Melanoma-associated antigen H1 (MAGEH1), Homo sapiens [Q9H213]

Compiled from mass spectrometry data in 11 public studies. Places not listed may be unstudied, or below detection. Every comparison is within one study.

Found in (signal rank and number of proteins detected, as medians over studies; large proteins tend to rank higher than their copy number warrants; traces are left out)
* 2-cell embryo | rank 3800 of 6100 (1 study)
* MAST109 cells | rank 5600 of 8700 (1 study)
* Mast97 cells | rank 5700 of 8700 (1 study)
* KCNR cells | rank 5800 of 8700 (1 study)

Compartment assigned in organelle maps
* nucleus | NCI-H1975 cells

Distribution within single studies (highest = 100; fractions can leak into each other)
* HCC1187 cells 100, LCC2 cells 65, MCF7 cells 56, HCC1954 cells 55, down to SK-BR-3 cells 30
* MOLT-14 cells 100, HPB-ALL cells 87, MOLT-13 cells 78, Kasumi-10 cells 69, down to A3 cells 19

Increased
* EBV infection (2 days) vs uninfected, in primary B cells isolated from human peripheral blood and cultured: 2.3-fold (n=3)
* EBV infection (4 days) vs uninfected, in primary B cells isolated from human peripheral blood and cultured: 1.9-fold (n=3)
* EBV infection (7 days) vs uninfected, in primary B cells isolated from human peripheral blood and cultured: 2-fold (n=3)
* EBV infection (14 days) vs uninfected, in primary B cells isolated from human peripheral blood and cultured: 1.7-fold (n=3)
* EBV infection (28 days) vs uninfected, in primary B cells isolated from human peripheral blood and cultured: 1.9-fold (n=3)
* DMAG-17 (3 days) vs untreated, in proliferative early-passage human IMR90 lung fibroblasts: 2.5-fold (n=3)
* 8 uM Bortezomib (4 h) vs untreated, proliferative cells, in human IMR90 lung fibroblasts: 1.8-fold (n=4)
* 8 uM Bortezomib (4 h) vs untreated, senescent cells, in human IMR90 lung fibroblasts: 2.3-fold (n=4)
* day 7 of differentiation vs day 0 iPSCs, in human Ff-I01 iPSCs differentiated into hepatocyte-like cells in 2D culture: 3.9-fold (n=3)
* day 9 of differentiation vs day 0 iPSCs, in human Ff-I01 iPSCs differentiated into hepatocyte-like cells in 2D culture: 7.1-fold (n=3)
* day 11 of differentiation vs day 0 iPSCs, in human Ff-I01 iPSCs differentiated into hepatocyte-like cells in 2D culture: 5.5-fold (n=3)
* day 13 of differentiation vs day 0 iPSCs, in human Ff-I01 iPSCs differentiated into hepatocyte-like cells in 2D culture: 2.8-fold (n=3)
* LIN28A overexpression vs empty vector, in human K562 cells stably transduced with a lentiviral vector: 1.6-fold (n=3)
* 3 nM carfilzomib (16 h) vs DMSO, in human OPM2 multiple myeloma cells: 1.8-fold (n=3)
* 10 µM TBBPA vs DMSO (8 days), in in vitro differentiated human SGBS adipocytes: 2.8-fold (n=4)

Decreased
* serum starvation (0.01% FBS, 1 day) vs complete medium, in proliferative early-passage human IMR90 lung fibroblasts: 1.9-fold (n=3)